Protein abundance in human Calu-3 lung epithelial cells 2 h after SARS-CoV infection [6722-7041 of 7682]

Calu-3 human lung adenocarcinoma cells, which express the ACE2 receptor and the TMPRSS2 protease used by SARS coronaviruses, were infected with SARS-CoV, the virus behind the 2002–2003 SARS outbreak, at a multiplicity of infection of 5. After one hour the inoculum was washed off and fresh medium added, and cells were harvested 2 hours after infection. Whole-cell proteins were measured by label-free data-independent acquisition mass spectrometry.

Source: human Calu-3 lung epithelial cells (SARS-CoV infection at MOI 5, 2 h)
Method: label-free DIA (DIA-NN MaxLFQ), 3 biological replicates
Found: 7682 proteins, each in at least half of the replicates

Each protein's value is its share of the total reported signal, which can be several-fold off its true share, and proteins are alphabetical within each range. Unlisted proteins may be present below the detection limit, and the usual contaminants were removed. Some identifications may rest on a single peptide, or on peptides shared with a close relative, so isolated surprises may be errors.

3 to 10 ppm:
{"Gene name": "ABHD17B", "Accession": "Q5VST6"}
{"Gene name": "ABHD17C", "Accession": "Q6PCB6"}
{"Gene name": "ABHD3", "Accession": "Q8WU67"}
{"Gene name": "ABHD4", "Accession": "Q8TB40"}
{"Gene name": "ABTB2", "Accession": "Q8N961"}
{"Gene name": "ADGRV1", "Accession": "Q8WXG9"}
{"Gene name": "AGGF1", "Accession": "Q8N302"}
{"Gene name": "AKT3", "Accession": "Q9Y243"}
{"Gene name": "ALG9", "Accession": "Q9H6U8"}
{"Gene name": "ALKBH1", "Accession": "Q13686"}
{"Gene name": "ALKBH2", "Accession": "Q6NS38"}
{"Gene name": "ALS2", "Accession": "Q96Q42"}
{"Gene name": "AMIGO2", "Accession": "Q86SJ2"}
{"Gene name": "ANKRD11", "Accession": "Q6UB99"}
{"Gene name": "ANKRD50", "Accession": "Q9ULJ7"}
{"Gene name": "AP5Z1", "Accession": "O43299"}
{"Gene name": "ARHGEF10", "Accession": "O15013"}
{"Gene name": "ARID4A", "Accession": "P29374"}
{"Gene name": "ARL14", "Accession": "Q8N4G2"}
{"Gene name": "ARL4C", "Accession": "P56559"}
{"Gene name": "ARL5B", "Accession": "Q96KC2"}
{"Gene name": "ARRB1", "Accession": "P49407"}
{"Gene name": "ARV1", "Accession": "Q9H2C2"}
{"Gene name": "ASF1B", "Accession": "Q9NVP2"}
{"Gene name": "ASH1L", "Accession": "Q9NR48"}
{"Gene name": "ASXL2", "Accession": "Q76L83"}
{"Gene name": "ATF2", "Accession": "P15336"}
{"Gene name": "ATL1", "Accession": "Q8WXF7"}
{"Gene name": "ATP12A", "Accession": "P54707"}
{"Gene name": "AURKB", "Accession": "Q96GD4"}
{"Gene name": "B4GAT1", "Accession": "O43505"}
{"Gene name": "BANP", "Accession": "Q8N9N5"}
{"Gene name": "BASP1", "Accession": "P80723"}
{"Gene name": "BCL9", "Accession": "O00512"}
{"Gene name": "BLM", "Accession": "P54132"}
{"Gene name": "BMPR2", "Accession": "Q13873"}
{"Gene name": "BOD1", "Accession": "Q96IK1"}
{"Gene name": "BOLA1", "Accession": "Q9Y3E2"}
{"Gene name": "BORCS6", "Accession": "Q96GS4"}
{"Gene name": "BRD7", "Accession": "Q9NPI1"}
{"Gene name": "C15orf39", "Accession": "Q6ZRI6"}
{"Gene name": "C2CD2", "Accession": "Q9Y426"}
{"Gene name": "C4A", "Accession": "P0C0L4"}
{"Gene name": "CBX4", "Accession": "O00257"}
{"Gene name": "CCDC117", "Accession": "Q8IWD4"}
{"Gene name": "CCDC71L", "Accession": "Q8N9Z2"}
{"Gene name": "CCDC88A", "Accession": "Q3V6T2"}
{"Gene name": "CCNT1", "Accession": "O60563"}
{"Gene name": "CD99L2", "Accession": "Q8TCZ2"}
{"Gene name": "CDC42EP3", "Accession": "Q9UKI2"}
{"Gene name": "CDKL5", "Accession": "O76039"}
{"Gene name": "CDKN1B", "Accession": "P46527"}
{"Gene name": "CENPM", "Accession": "Q9NSP4"}
{"Gene name": "CENPU", "Accession": "Q71F23"}
{"Gene name": "CEP250", "Accession": "Q9BV73"}
{"Gene name": "CEP44", "Accession": "Q9C0F1"}
{"Gene name": "CEP97", "Accession": "Q8IW35"}
{"Gene name": "CES1P1", "Accession": "Q9UKY3"}
{"Gene name": "CHCHD7", "Accession": "Q9BUK0"}
{"Gene name": "CHST3", "Accession": "Q7LGC8"}
{"Gene name": "CKS2", "Accession": "P33552"}
{"Gene name": "CLASRP", "Accession": "Q8N2M8"}
{"Gene name": "CLDN4", "Accession": "O14493"}
{"Gene name": "CNTN4", "Accession": "Q8IWV2"}
{"Gene name": "COL6A3", "Accession": "P12111"}
{"Gene name": "COMP", "Accession": "P49747"}
{"Gene name": "COX11", "Accession": "Q9Y6N1"}
{"Gene name": "CPEB4", "Accession": "Q17RY0"}
{"Gene name": "CTDSP1", "Accession": "Q9GZU7"}
{"Gene name": "CTDSPL2", "Accession": "Q05D32"}
{"Gene name": "CYP2J2", "Accession": "P51589"}
{"Gene name": "DCHS1", "Accession": "Q96JQ0"}
{"Gene name": "DCP1B", "Accession": "Q8IZD4"}
{"Gene name": "DCP2", "Accession": "Q8IU60"}
{"Gene name": "DFFB", "Accession": "O76075"}
{"Gene name": "DGCR8", "Accession": "Q8WYQ5"}
{"Gene name": "DHX58", "Accession": "Q96C10"}
{"Gene name": "DNAJC16", "Accession": "Q9Y2G8"}
{"Gene name": "DTNA", "Accession": "Q9Y4J8"}
{"Gene name": "DTNBP1", "Accession": "Q96EV8"}
{"Gene name": "DUSP4", "Accession": "Q13115"}
{"Gene name": "E2F4", "Accession": "Q16254"}
{"Gene name": "EAPP", "Accession": "Q56P03"}
{"Gene name": "EEIG1", "Accession": "Q5T9C2"}
{"Gene name": "EIF2AK1", "Accession": "Q9BQI3"}
{"Gene name": "ELOF1", "Accession": "P60002"}
{"Gene name": "EPHB2", "Accession": "P29323"}
{"Gene name": "FAM117B", "Accession": "Q6P1L5"}
{"Gene name": "FAM184A", "Accession": "Q8NB25"}
{"Gene name": "FASTKD1", "Accession": "Q53R41"}
{"Gene name": "FBRS", "Accession": "Q9HAH7"}
{"Gene name": "FBXL19", "Accession": "Q6PCT2"}
{"Gene name": "FBXO30", "Accession": "Q8TB52"}
{"Gene name": "FBXO9", "Accession": "Q9UK97"}
{"Gene name": "FDX2", "Accession": "Q6P4F2"}
{"Gene name": "FEZ1", "Accession": "Q99689"}
{"Gene name": "FICD", "Accession": "Q9BVA6"}
{"Gene name": "FKBPL", "Accession": "Q9UIM3"}
{"Gene name": "FLCN", "Accession": "Q8NFG4"}
{"Gene name": "FMOD", "Accession": "Q06828"}
{"Gene name": "FOXJ2", "Accession": "Q9P0K8"}
{"Gene name": "FUNDC1", "Accession": "Q8IVP5"}
{"Gene name": "FUT4", "Accession": "P22083"}
{"Gene name": "FXN", "Accession": "Q16595"}
{"Gene name": "FZD6", "Accession": "O60353"}
{"Gene name": "FZD7", "Accession": "O75084"}
{"Gene name": "GABPB1", "Accession": "Q06547"}
{"Gene name": "GATM", "Accession": "P50440"}
{"Gene name": "GLRX", "Accession": "P35754"}
{"Gene name": "GNA12", "Accession": "Q03113"}
{"Gene name": "GNPTAB", "Accession": "Q3T906"}
{"Gene name": "GPR180", "Accession": "Q86V85"}
{"Gene name": "GSDMA", "Accession": "Q96QA5"}
{"Gene name": "GTSE1", "Accession": "Q9NYZ3"}
{"Gene name": "HAUS1", "Accession": "Q96CS2"}
{"Gene name": "HDAC8", "Accession": "Q9BY41"}
{"Gene name": "HDAC9", "Accession": "Q9UKV0"}
{"Gene name": "HMGN3", "Accession": "Q15651"}
{"Gene name": "HOMEZ", "Accession": "Q8IX15"}
{"Gene name": "HSP90AA2P", "Accession": "Q14568"}
{"Gene name": "HUS1", "Accession": "O60921"}
{"Gene name": "HYCC1", "Accession": "Q9BYI3"}
{"Gene name": "IDS", "Accession": "P22304"}
{"Gene name": "IFRD1", "Accession": "O00458"}
{"Gene name": "IFT74", "Accession": "Q96LB3"}
{"Gene name": "IGFBP5", "Accession": "P24593"}
{"Gene name": "IGSF8", "Accession": "Q969P0"}
{"Gene name": "IL6ST", "Accession": "P40189"}
{"Gene name": "INO80", "Accession": "Q9ULG1"}
{"Gene name": "INPP5K", "Accession": "Q9BT40"}
{"Gene name": "INTS12", "Accession": "Q96CB8"}
{"Gene name": "INTS2", "Accession": "Q9H0H0"}
{"Gene name": "INTS8", "Accession": "Q75QN2"}
{"Gene name": "IQSEC1", "Accession": "Q6DN90"}
{"Gene name": "KAT6A", "Accession": "Q92794"}
{"Gene name": "KCTD12", "Accession": "Q96CX2"}
{"Gene name": "KCTD21", "Accession": "Q4G0X4"}
{"Gene name": "KCTD3", "Accession": "Q9Y597"}
{"Gene name": "KIAA0753", "Accession": "Q2KHM9"}
{"Gene name": "KIAA0930", "Accession": "Q6ICG6"}
{"Gene name": "KIAA1549L", "Accession": "H0YDE5"}
{"Gene name": "KLHL22", "Accession": "Q53GT1"}
{"Gene name": "KLHL25", "Accession": "Q9H0H3"}
{"Gene name": "KRT20", "Accession": "P35900"}
{"Gene name": "L3MBTL2", "Accession": "Q969R5"}
{"Gene name": "LDHD", "Accession": "Q86WU2"}
{"Gene name": "LEPROTL1", "Accession": "O95214"}
{"Gene name": "LETMD1", "Accession": "Q6P1Q0"}
{"Gene name": "LIPT2", "Accession": "A6NK58"}
{"Gene name": "LRG1", "Accession": "P02750"}
{"Gene name": "LURAP1L", "Accession": "Q8IV03"}
{"Gene name": "MANSC1", "Accession": "Q9H8J5"}
{"Gene name": "MAP4K3", "Accession": "Q8IVH8"}
{"Gene name": "MBIP", "Accession": "Q9NS73"}
{"Gene name": "MCRIP2", "Accession": "Q9BUT9"}
{"Gene name": "MCRS1", "Accession": "Q96EZ8"}
{"Gene name": "MED11", "Accession": "Q9P086"}
{"Gene name": "MED13", "Accession": "Q9UHV7"}
{"Gene name": "MED22", "Accession": "Q15528"}
{"Gene name": "MEGF8", "Accession": "Q7Z7M0"}
{"Gene name": "MEX3C", "Accession": "Q5U5Q3"}
{"Gene name": "MGA", "Accession": "Q8IWI9"}
{"Gene name": "MRNIP", "Accession": "Q6NTE8"}
{"Gene name": "MSL2", "Accession": "Q9HCI7"}
{"Gene name": "MTCL2", "Accession": "O94964"}
{"Gene name": "MTFR1", "Accession": "Q15390"}
{"Gene name": "MTHFR", "Accession": "P42898"}
{"Gene name": "MTNAP1", "Accession": "Q9BSJ5"}
{"Gene name": "MYH11", "Accession": "P35749"}
{"Gene name": "MYL6B", "Accession": "P14649"}
{"Gene name": "MYO5A", "Accession": "Q9Y4I1"}
{"Gene name": "MYORG", "Accession": "Q6NSJ0"}
{"Gene name": "NAF1", "Accession": "Q96HR8"}
{"Gene name": "NAV1", "Accession": "Q8NEY1"}
{"Gene name": "NDFIP2", "Accession": "Q9NV92"}
{"Gene name": "NDUFA1", "Accession": "O15239"}
{"Gene name": "NEDD8", "Accession": "Q15843"}
{"Gene name": "NEK6", "Accession": "Q9HC98"}
{"Gene name": "NEO1", "Accession": "Q92859"}
{"Gene name": "NFAT5", "Accession": "O94916"}
{"Gene name": "NHSL1", "Accession": "Q5SYE7"}
{"Gene name": "NMNAT3", "Accession": "Q96T66"}
{"Gene name": "NMUR2", "Accession": "Q9GZQ4"}
{"Gene name": "NRDE2", "Accession": "Q9H7Z3"}
{"Gene name": "NSUN6", "Accession": "Q8TEA1"}
{"Gene name": "OGFRL1", "Accession": "Q5TC84"}
{"Gene name": "OR10J6P", "Accession": "Q8NGY7"}
{"Gene name": "OXNAD1", "Accession": "Q96HP4"}
{"Gene name": "P3H2", "Accession": "Q8IVL5"}
{"Gene name": "PABIR1", "Accession": "Q96E09"}
{"Gene name": "PABPC4L", "Accession": "P0CB38"}
{"Gene name": "PAN3", "Accession": "Q58A45"}
{"Gene name": "PARVB", "Accession": "Q9HBI1"}
{"Gene name": "PCLAF", "Accession": "Q15004"}
{"Gene name": "PHLDA3", "Accession": "Q9Y5J5"}
{"Gene name": "PIAS3", "Accession": "Q9Y6X2"}
{"Gene name": "PIAS4", "Accession": "Q8N2W9"}
{"Gene name": "PIGW", "Accession": "Q7Z7B1"}
{"Gene name": "PIP5K1C", "Accession": "O60331"}
{"Gene name": "PKMYT1", "Accession": "Q99640"}
{"Gene name": "PLCD1", "Accession": "P51178"}
{"Gene name": "PLEKHB1", "Accession": "Q9UF11"}
{"Gene name": "PLEKHH3", "Accession": "Q7Z736"}
{"Gene name": "PLEKHJ1", "Accession": "Q9NW61"}
{"Gene name": "PLPP1", "Accession": "O14494"}
{"Gene name": "PODXL", "Accession": "O00592"}
{"Gene name": "PPFIA2", "Accession": "O75334"}
{"Gene name": "PPP1R3B", "Accession": "Q86XI6"}
{"Gene name": "PPP2R2D", "Accession": "Q66LE6"}
{"Gene name": "PPP3CC", "Accession": "P48454"}
{"Gene name": "PRKD1", "Accession": "Q15139"}
{"Gene name": "PRSS22", "Accession": "Q9GZN4"}
{"Gene name": "PSMG4", "Accession": "Q5JS54"}
{"Gene name": "PUS3", "Accession": "Q9BZE2"}
{"Gene name": "PUS7L", "Accession": "Q9H0K6"}
{"Gene name": "PXDC1", "Accession": "Q5TGL8"}
{"Gene name": "PYURF", "Accession": "Q96I23"}
{"Gene name": "R3HDM4", "Accession": "Q96D70"}
{"Gene name": "RAB38", "Accession": "P57729"}
{"Gene name": "RAB5IF", "Accession": "Q9BUV8"}
{"Gene name": "RAB6B", "Accession": "Q9NRW1"}
{"Gene name": "RAD18", "Accession": "Q9NS91"}
{"Gene name": "RAD51C", "Accession": "O43502"}
{"Gene name": "RAD9A", "Accession": "Q99638"}
{"Gene name": "RAP1GAP2", "Accession": "Q684P5"}
{"Gene name": "RASSF3", "Accession": "Q86WH2"}
{"Gene name": "RILPL1", "Accession": "Q5EBL4"}
{"Gene name": "RIOK1", "Accession": "Q9BRS2"}
{"Gene name": "RMDN2", "Accession": "Q96LZ7"}
{"Gene name": "RNASE4", "Accession": "P34096"}
{"Gene name": "RPS6KB1", "Accession": "P23443"}
{"Gene name": "RSAD1", "Accession": "Q9HA92"}
{"Gene name": "SECISBP2", "Accession": "Q96T21"}
{"Gene name": "SEMA3C", "Accession": "Q99985"}
{"Gene name": "SENP6", "Accession": "Q9GZR1"}
{"Gene name": "SESN2", "Accession": "P58004"}
{"Gene name": "SETD1B", "Accession": "Q9UPS6"}
{"Gene name": "SETD2", "Accession": "Q9BYW2"}
{"Gene name": "SGMS1", "Accession": "Q86VZ5"}
{"Gene name": "SH3BP1", "Accession": "Q9Y3L3"}
{"Gene name": "SIAE", "Accession": "Q9HAT2"}
{"Gene name": "SIN3B", "Accession": "O75182"}
{"Gene name": "SIPA1L1", "Accession": "O43166"}
{"Gene name": "SIX4", "Accession": "Q9UIU6"}
{"Gene name": "SLC25A25", "Accession": "Q6KCM7"}
{"Gene name": "SLC25A35", "Accession": "Q3KQZ1"}
{"Gene name": "SLC29A2", "Accession": "Q14542"}
{"Gene name": "SLC2A10", "Accession": "O95528"}
{"Gene name": "SLC38A7", "Accession": "Q9NVC3"}
{"Gene name": "SLC38A9", "Accession": "Q8NBW4"}
{"Gene name": "SLC39A6", "Accession": "Q13433"}
{"Gene name": "SLC45A4", "Accession": "Q5BKX6"}
{"Gene name": "SLC5A1", "Accession": "P13866"}
{"Gene name": "SLC6A6", "Accession": "P31641"}
{"Gene name": "SMARCAD1", "Accession": "Q9H4L7"}
{"Gene name": "SMPD1", "Accession": "P17405"}
{"Gene name": "SNAP47", "Accession": "Q5SQN1"}
{"Gene name": "SP140L", "Accession": "Q9H930"}
{"Gene name": "SP2", "Accession": "Q02086"}
{"Gene name": "SPRY4", "Accession": "Q9C004"}
{"Gene name": "SREK1IP1", "Accession": "Q8N9Q2"}
{"Gene name": "ST3GAL4", "Accession": "Q11206"}
{"Gene name": "STIM2", "Accession": "Q9P246"}
{"Gene name": "STXBP4", "Accession": "Q6ZWJ1"}
{"Gene name": "SYT13", "Accession": "Q7L8C5"}
{"Gene name": "TAB3", "Accession": "Q8N5C8"}
{"Gene name": "TAF2", "Accession": "Q6P1X5"}
{"Gene name": "TANGO6", "Accession": "Q9C0B7"}
{"Gene name": "TCIRG1", "Accession": "Q13488"}
{"Gene name": "TEPSIN", "Accession": "Q96N21"}
{"Gene name": "TFCP2L1", "Accession": "Q9NZI6"}
{"Gene name": "TFE3", "Accession": "P19532"}
{"Gene name": "TGFB2", "Accession": "P61812"}
{"Gene name": "TKTL2", "Accession": "Q9H0I9"}
{"Gene name": "TMC6", "Accession": "Q7Z403"}
{"Gene name": "TMEM120B", "Accession": "A0PK00"}
{"Gene name": "TMEM129", "Accession": "A0AVI4"}
{"Gene name": "TMEM184B", "Accession": "Q9Y519"}
{"Gene name": "TMEM216", "Accession": "Q9P0N5"}
{"Gene name": "TMEM237", "Accession": "Q96Q45"}
{"Gene name": "TMEM38A", "Accession": "Q9H6F2"}
{"Gene name": "TNFSF10", "Accession": "P50591"}
{"Gene name": "TNIK", "Accession": "Q9UKE5"}
{"Gene name": "TOR2A", "Accession": "Q5JU69"}
{"Gene name": "TRAPPC10", "Accession": "P48553"}
{"Gene name": "TRAPPC6A", "Accession": "O75865"}
{"Gene name": "TRIM44", "Accession": "Q96DX7"}
{"Gene name": "TRO", "Accession": "Q12816"}
{"Gene name": "TYW3", "Accession": "Q6IPR3"}
{"Gene name": "UGT2A3", "Accession": "Q6UWM9"}
{"Gene name": "ULBP2", "Accession": "Q9BZM5"}
{"Gene name": "UNC13B", "Accession": "O14795"}
{"Gene name": "USH1C", "Accession": "Q9Y6N9"}
{"Gene name": "USP54", "Accession": "Q70EL1"}
{"Gene name": "USP6NL", "Accession": "Q92738"}
{"Gene name": "VCAN", "Accession": "P13611"}
{"Gene name": "VGLL4", "Accession": "Q14135"}
{"Gene name": "VWF", "Accession": "P04275"}
{"Gene name": "WDR20", "Accession": "Q8TBZ3"}
{"Gene name": "WDR35", "Accession": "Q9P2L0"}
{"Gene name": "WDR81", "Accession": "Q562E7"}
{"Gene name": "WDR83", "Accession": "Q9BRX9"}
{"Gene name": "WIF1", "Accession": "Q9Y5W5"}
{"Gene name": "WRN", "Accession": "Q14191"}
{"Gene name": "WWC3", "Accession": "Q9ULE0"}
{"Gene name": "YDJC", "Accession": "A8MPS7"}
{"Gene name": "YJU2", "Accession": "Q9BW85"}
{"Gene name": "ZBTB11", "Accession": "O95625"}
{"Gene name": "ZBTB2", "Accession": "Q8N680"}
{"Gene name": "ZBTB21", "Accession": "Q9ULJ3"}
{"Gene name": "ZBTB7A", "Accession": "O95365"}
{"Gene name": "ZC2HC1A", "Accession": "Q96GY0"}
{"Gene name": "ZDHHC14", "Accession": "Q8IZN3"}
{"Gene name": "ZFAND1", "Accession": "Q8TCF1"}
{"Gene name": "ZFAND3", "Accession": "Q9H8U3"}
{"Gene name": "ZKSCAN1", "Accession": "P17029"}
{"Gene name": "ZNF280C", "Accession": "Q8ND82"}
{"Gene name": "ZNF574", "Accession": "Q6ZN55"}
{"Gene name": "ZNF8", "Accession": "P17098"}
{"Gene name": "ZZZ3", "Accession": "Q8IYH5"}